# Lipoxygenase (ZEAMMB73_Zm00001d002000), Zea mays

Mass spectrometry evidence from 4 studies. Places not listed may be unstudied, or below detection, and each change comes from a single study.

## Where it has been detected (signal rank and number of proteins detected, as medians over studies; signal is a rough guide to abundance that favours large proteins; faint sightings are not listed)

• leaf	rank 250 of 1700 (1 study)
• leaf (Zea mays with Bipolaris maydis)	rank 190 of 680 (1 study)
• root	rank 1700 of 3700 (2 studies, 810 to 2600)